WDTC1 – WD and tetratricopeptide repeats protein 1, Homo sapiens [Q8N5D0]

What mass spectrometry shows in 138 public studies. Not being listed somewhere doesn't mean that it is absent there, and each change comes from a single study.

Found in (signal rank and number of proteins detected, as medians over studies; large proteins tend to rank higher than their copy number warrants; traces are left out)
LPS141 cells: rank 1700 of 6600 (1 study)
prostate cancer organoids: rank 1800 of 7100 (1 study)
Ramos cells: rank 2100 of 6800 (1 study)
mesangial cells: rank 2300 of 6800 (1 study)
granulosa cells: rank 2800 of 5700 (1 study)
AML cells: rank 3100 of 6600 (1 study)
D283 Med cells: rank 3700 of 9600 (1 study)
pancreatic cancer cells: rank 3100 of 6300 (1 study)
CD8+ CAR-T cells: rank 3200 of 6400 (1 study)
LNCaP AI cells: rank 3300 of 6700 (1 study)
SEM cells: rank 3800 of 8100 (1 study)
TEX cells: rank 3600 of 6800 (1 study)
white matter: rank 3600 of 6900 (1 study)
aortic smooth muscle cells: rank 3200 of 5300 (1 study)
NCI-H2030 cells: rank 3500 of 6200 (1 study)
iPSC-derived neuronal cells: rank 3900 of 7600 (1 study)
Huh7 cells: rank 4200 of 8500 (2 studies, 3600 to 4800)
prefrontal cortex: rank 4200 of 8500 (1 study)
KBM-7 cells: rank 4000 of 7500 (1 study)
CD4+ T cells: rank 4100 of 7700 (1 study)
KCNR cells: rank 4400 of 8700 (1 study)
LP-1 cells: rank 4300 of 8100 (1 study)
2-cell embryo: rank 3700 of 6100 (1 study)
lung tumor: rank 4000 of 6800 (2 studies, 3500 to 4400)
QBI-293 cells: rank 4000 of 7000 (1 study)
HAP1 cells: rank 4200 of 7200 (3 studies, 1400 to 4700)
induced neurons: rank 4400 of 7800 (2 studies, 3200 to 5600)
MAST109 cells: rank 4700 of 8700 (1 study)
lentoid bodies: rank 4700 of 8700 (1 study)
HEK293 cells: rank 4500 of 7900 (12 studies, middle half 4100 to 4900)
SK-MEL-2 cells: rank 4300 of 6600 (1 study)
RC-K8 cells: rank 4700 of 7800 (1 study)
cerebral organoids: rank 4100 of 6100 (1 study)
germinal vesicle oocytes: rank 4100 of 6000 (1 study)
SH-SY5Y cells: rank 5100 of 9000 (4 studies, 4000 to 5900)
PC-3 cells: rank 4700 of 7600 (3 studies, 4200 to 4800)
K562 cells: rank 4700 of 7500 (6 studies, 3000 to 5800)
ARPE-19 cells: rank 5000 of 8300 (1 study)
K029A cells: rank 4300 of 6300 (1 study)
NALM-6 cells: rank 4900 of 8100 (1 study)
embryoid bodies: rank 5200 of 9000 (1 study)
MCF7 cells: rank 4900 of 8000 (3 studies, 3200 to 5300)
glioma stem cells: rank 5100 of 8500 (2 studies, 4700 to 5500)
SW620 cells: rank 4500 of 6500 (1 study)
MDA-MB-468 cells: rank 5800 of 11000 (1 study)
HEK293T cells: rank 4900 of 7800 (7 studies, 4500 to 6200)
valve interstitial cells: rank 4800 of 7600 (1 study)
melanoma cells: rank 4800 of 7400 (1 study)
HT-29 cells: rank 5400 of 9400 (2 studies, 4400 to 6500)
synovial membrane: rank 4700 of 7000 (1 study)
BT-549 cells: rank 4800 of 7200 (2 studies, 4600 to 5000)
HUVEC: rank 5200 of 8500 (1 study)
lung endothelial cells: rank 5200 of 8500 (1 study)
Mast97 cells: rank 5300 of 8700 (1 study)
OPM-2 cells: rank 5200 of 8100 (1 study)
liver endothelial cells: rank 5300 of 8400 (1 study)
brain endothelial cells: rank 5300 of 8500 (1 study)
aortic endothelial cells: rank 5300 of 8600 (1 study)
iPSC-derived neural cells: rank 5200 of 8300 (1 study)
NCI-H660 cells: rank 5600 of 9500 (1 study)
embryonic stem cells: rank 5600 of 9300 (2 studies, 5500 to 5700)
LM2 cells: rank 4900 of 7100 (1 study)
iPSC-derived cardiomyocytes: rank 6100 of 11000 (1 study)
kidney endothelial cells: rank 5400 of 8500 (1 study)
prostate cancer cells: rank 5700 of 9600 (1 study)
Merkel cell carcinoma xenograft tumor (Homo sapiens with Mus musculus): rank 6000 of 11000 (1 study)
kidney tubular epithelial cells: rank 5700 of 9200 (1 study)
T-ALL cells: rank 5100 of 7500 (1 study)
cardiac endothelial cells: rank 5400 of 8400 (1 study)
MCF10A cells: rank 5400 of 8300 (2 studies, 4300 to 6500)
HEK293 Flp-In cells: rank 5500 of 8400 (1 study)
MM.1S cells: rank 5400 of 8300 (1 study)
HCT116 cells: rank 5700 of 9000 (3 studies, 3900 to 6200)
endothelial colony forming cells: rank 5500 of 8300 (1 study)
medulloblastoma: rank 5500 of 8200 (1 study)
SW1463 cells: rank 5700 of 8600 (1 study)
medulloblastoma tumor: rank 5600 of 8300 (1 study)
lymphoma cell lines: rank 5900 of 9100 (1 study)
foreskin fibroblasts: rank 5800 of 9000 (1 study)
U2OS cells: rank 5700 of 8300 (2 studies, 4600 to 6800)
blood outgrowth endothelial cells: rank 5700 of 8300 (1 study)
SK-MEL-28 cells: rank 6700 of 11000 (1 study)
T-REx-293 cells: rank 6100 of 8900 (1 study)
MDA-MB-231 cells: rank 6400 of 9400 (3 studies, 6300 to 6700)
induced pluripotent stem cells: rank 6600 of 9600 (3 studies, 5300 to 6600)

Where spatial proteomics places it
cytosol: U2OS cells, NCI-H727 cells, HEK293 cells, SGBS preadipocytes, iNeurons
cytosol, including cytoskeleton: HCC827 cells, U251 cells

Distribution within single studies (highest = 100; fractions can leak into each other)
thyroid cancer cells 100, bone cancer cell lines 71, autonomic ganglia cancer cell lines 69, haematopoietic and lymphoid cancer cell lines 66, down to biliary tract cancer cell lines 39
SUM185PE cells 100, HCC2157 cells 73, MDA-MB-453 cells 71, BT-549 cells 69, down to MDA-MB-468 cells 53

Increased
6 Gy irradiation (48 h) vs untreated, in PBRM1 knockout cells, in human 1BR3-hTERT immortalized fibroblasts: 1.4x (n=2)
Torin vs DMSO, in cultured human cells (FamC set): 1.4x (n=4)
FBL knockdown vs scrambled control, 48 h, in cultured human cells: 1.6x (n=3)
Ngn2-induced neurons (18 days) vs hiPSCs, in human hiPSC-derived Ngn2-induced neurons vs human hiPSCs: 4.5x (n=2)
day 1 vs day 0 of neuronal differentiation, in H9 human embryonic stem cells differentiating into induced neurons by NGN2 induction: 2.7x (n=2)
day 2 vs day 0 of neuronal differentiation, in H9 human embryonic stem cells differentiating into induced neurons by NGN2 induction: 4x (n=2)
day 4 vs day 0 of neuronal differentiation, in H9 human embryonic stem cells differentiating into induced neurons by NGN2 induction: 4.8x (n=2)
day 6 vs day 0 of neuronal differentiation, in H9 human embryonic stem cells differentiating into induced neurons by NGN2 induction: 5.3x (n=2); this study has 3 more such comparisons
day 17 of differentiation vs day 0, in human induced pluripotent stem cells differentiated into keratinocytes in culture: 1.7x (n=5)
day 3 of neuronal differentiation vs undifferentiated iPSCs, in human KOLF2.1J iPSCs differentiated into neurons in culture: 3.3x (n=5)
day 7 of neuronal differentiation vs undifferentiated iPSCs, in human KOLF2.1J iPSCs differentiated into neurons in culture: 2.2x (n=5)
day 10 of neuronal differentiation vs undifferentiated iPSCs, in human KOLF2.1J iPSCs differentiated into neurons in culture: 1.8x (n=5)
day 14 of neuronal differentiation vs undifferentiated iPSCs, in human KOLF2.1J iPSCs differentiated into neurons in culture: 1.5x (n=5); this study has 2 more such comparisons
long-term estrogen deprivation vs parental regular medium, in human MCF7 breast cancer cells: 1.7x (n=3)
YKL-06-102 (24 h) vs DMSO, in human MM.1S multiple myeloma cells: 1.3x (n=2)
PC3 prostate cancer cells vs benign RWPE-1 cells, both in MEM, in human PC3 prostate cancer cells vs human RWPE-1 benign prostate epithelial cells: 1.6x (n=3)
day 3 vs day 0 of neuronal induction, 2D culture, in human ReNcell neural stem cells differentiated into neurons: 1.5x (n=2)
day 8 vs day 0 of neuronal induction, 2D culture, in human ReNcell neural stem cells differentiated into neurons: 1.4x (n=2)
day 18 vs day 0 of neuronal induction, 2D culture, in human ReNcell neural stem cells differentiated into neurons: 1.6x (n=2)
day 18 vs day 0 of neuronal induction, 3D culture, in human ReNcell neural stem cells differentiated into neurons: 1.3x (n=2)

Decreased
BRG1 knockout after 8 months vs early time point, in human HCT116 colorectal cancer cells: 1.4x (n=2)
BI03058451 (1 µM, 24 h) vs DMSO, in human HEK293 cells: 1.5x (n=3)
cycloheximide (100 µg/ml, 24 h) vs DMSO, in human HEK293 cells: 1.6x (n=3)
CC-885 (1 µM, 24 h) vs DMSO, in human HEK293 cells: 1.5x (n=3)
hypoxia (1% O2, 1 week) vs normoxia (21% O2), in human HEK293 wild-type cells: quantified only in Normoxia (n=3)
narciclasine (24 h) vs DMSO, in human HMC3 microglial cells: 4.7x (n=3)
HSV-1 (MOI 1, 5 days) vs mock infection, in human iPSC-derived (KOLF2.1J) neurons differentiated for 21 days: 1.6x (n=3)
LNCaP prostate cancer cells vs benign RWPE-1 cells, both in MEM, in human LNCaP prostate cancer cells vs human RWPE-1 benign prostate epithelial cells: 1.5x (n=3)
E14 (1 µM, 18 h) vs DMSO, in human MM.1S multiple myeloma cells: 1.6x (n=4)
10 µM TBBPA vs DMSO (8 days), in in vitro differentiated human SGBS adipocytes: 1.7x (n=4)
10 µM TCBPA vs DMSO (8 days), in in vitro differentiated human SGBS adipocytes: 1.5x (n=4)
MPP8 knockout vs non-targeting control, in human SK-N-BE2 neuroblastoma cells expressing Cas9: quantified only in NTC control (n=3)
EL133 vs DMSO, in human U2OS cells: 1.8x (n=4)

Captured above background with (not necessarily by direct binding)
FLAG-PLIN5 pull-down vs FLAG-β-Gal pull-down, in anti-FLAG pull-downs from human AC16 cardiomyocytes: quantified only in PLIN5 wt IP (n=3)
FLAG-PLIN5(Δ461-463) pull-down vs FLAG-β-Gal pull-down, in anti-FLAG pull-downs from human AC16 cardiomyocytes: quantified only in PLIN5 Δ461-463 IP (n=3)
FNIP2 pull-down vs empty vector, in affinity pull-downs from human HEK293 cells: quantified only in FNIP2 bait (n=3)
APEX2-ULK1 vs APEX2 alone, both with non-targeting siRNA, in APEX2 proximity-labelling streptavidin pull-downs from human HEK293 Flp-In T-REx cells: quantified only in APEX2-ULK1, control siRNA (n=3)
YAP1 antibody IP in parental cells vs YAP1 antibody IP in YAP1 knockout cells, in endogenous immunopurifications from human HEK293A cells: 5.7x (n=3)
GFP-TRIB3 pull-down vs GFP alone, in anti-GFP pull-downs from human HEK293T cells transiently expressing GFP-fusion proteins: quantified only in TRIB3 WT (n=3)
GFP-TRIB3 N-terminal deletion pull-down vs GFP alone, in anti-GFP pull-downs from human HEK293T cells transiently expressing GFP-fusion proteins: quantified only in TRIB3 dN (n=3)
GFP-TRIB3 C-terminal deletion pull-down vs GFP alone, in anti-GFP pull-downs from human HEK293T cells transiently expressing GFP-fusion proteins: quantified only in TRIB3 dC (n=3)
HA-FLAG-CCNF pull-down vs HA-FLAG-TBC1D7 pull-down, in anti-HA pull-downs from human SH-SY5Y cells stably expressing HA-FLAG-tagged proteins: quantified only in CCNF bait (n=3)
APEX2-ULK1 wild type vs APEX2 alone, both tethered to mitochondria, in APEX2 proximity-labelling streptavidin pull-downs from human U2OS Flp-In T-REx cells expressing mitochondria-anchored FRB-FIS1: quantified only in ULK1 wild-type (n=3)

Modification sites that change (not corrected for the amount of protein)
S315 phosphorylation (Q8N5D0): 30 min anti-IgM stimulation vs unstimulated, both with DMSO solvent, in human BL-2 Burkitt lymphoma cells: 1.4x higher (n=2)
S511 phosphorylation (Q8N5D0): MRTX1257 (24 h) vs DMSO, in human NCI-H358 lung cancer cells: 1.5x lower (n=4)
S511 phosphorylation (Q8N5D0): vvDD-IL2 vaccinia virus infection vs mock, in human PANC-1 pancreatic carcinoma cells: 1.5x lower (n=4)
S511 phosphorylation (Q8N5D0): okadaic acid vs untreated, in human retinal pigment epithelial cells: 1.5x lower (n=3)
S511 phosphorylation (Q8N5D0): DYRK1B-SFB overexpression (doxycycline, 36 h) vs DYRK1B control line, in human RPE1 epithelial cells: 1.3x higher (n=2)
S511 phosphorylation (Q8N5D0): 2 µM rosiglitazone vs solvent control, in differentiated human SGBS adipocytes at day 12: 1.7x lower (n=4)
S662 phosphorylation (Q8N5D0): DYRK1A(WT)-SFB overexpression vs parental, in human RPE-1 retinal pigment epithelial cells: 1.5x lower (n=4)
S662 phosphorylation (Q8N5D0): kinase-dead DYRK1A(K188R)-SFB vs wild-type DYRK1A-SFB overexpression, in human RPE-1 retinal pigment epithelial cells: 1.5x higher (n=4)